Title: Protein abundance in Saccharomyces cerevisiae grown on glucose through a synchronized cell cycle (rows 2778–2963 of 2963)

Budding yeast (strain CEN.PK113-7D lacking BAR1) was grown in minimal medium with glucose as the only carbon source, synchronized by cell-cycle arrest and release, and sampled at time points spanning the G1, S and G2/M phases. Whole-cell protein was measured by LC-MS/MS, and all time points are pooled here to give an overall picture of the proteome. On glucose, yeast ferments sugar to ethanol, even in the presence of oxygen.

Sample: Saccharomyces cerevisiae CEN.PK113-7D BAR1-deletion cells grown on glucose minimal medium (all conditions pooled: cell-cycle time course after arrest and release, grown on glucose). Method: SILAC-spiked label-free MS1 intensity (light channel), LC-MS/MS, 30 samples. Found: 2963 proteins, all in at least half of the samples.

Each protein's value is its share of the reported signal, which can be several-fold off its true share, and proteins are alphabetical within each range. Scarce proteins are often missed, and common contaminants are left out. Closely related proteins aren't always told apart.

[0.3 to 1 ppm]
ADP1; ADR1; ADY2; AGC1; AIM25; AIM39; ALG11; ANR2; APL1; APM4; ASG1; ATG13; ATG23; BET5; BIO4.
BOI1; BRE2; BSP1; BUD3; CCM1; CDC25; CFT1; CNM67; COG8; COX10; COX2; CSN12; CTF18; CTM1; CUS1.
DAM1; DEP1; DFG5; DOP1; DPB2; DUF1; EAF5; ECM25; EFM3; ERR3/ERR2/ERR1; FMP25; FPK1; GEF1; GNT1; GPI8.
GPM2; GUF1; HSL7; HSP32/HSP33/SNO4; HSV2; HUA2; IES1; IES4; IGD1; IOC3; KCS1; KIN2; KRE6; LDB7; LDH1.
LNP1; LUC7; MDM10; MET4; MHF1; MID2; MLH1; MRX9; MSK1; MSR1; MSS18; MUM2; MYO1; NCS6; NGG1.
NMD4; NUT2; NVJ2; OMA1; OXR1; PAI3; PDR17; PET127; PHO23; PHO81; PIB1; PKH1; PKP1; PRP28; PSY2.
PTR3; RAD14; RAD59; RCM1; REX3; RIM20; RNH202; RTR1; RTS2; RTS3; RTT107; RXT3; SAC7; SAF1; SCO2.
SEA4; SEC3; SIW14; SKO1; SNF2; SNP1; SRB7; STF2; STT4; SUM1; SWI1; SWI6; TEX1; TFC3; TIM12.
TOA1; TRA1; TRZ1; VHS2; VPH2; VPS33; WHI4; YAK1; YBL086C; YBR225W; YDR286C; YFR045W; YGR126W; YGR127W; YGR283C.
YIL055C; YIP5; YJL070C; YKL065W-A; YMR114C; YNL195C; YNL320W; YOR1; YOR111W; YPK3; YPP1; ZDS2.

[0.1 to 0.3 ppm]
BLI1; CAK1; CEF1; COG4; ECM30; ESC1; FYV10; FZO1; GFD1; GTT3; HSH155; JNM1; KIC1; KOG1; MAF1; MCP2; MDS3; MED6; MPC3; MRE11; NNF2; PEP3.
PML39; POG1; PPZ2; PRP18; PSK1; PUS6; RMD1; SET3; SLM5; SNT1; SNX41; SSH1; TFC1; TGL1; UBP16; ZDS1.

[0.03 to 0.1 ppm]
GRE1.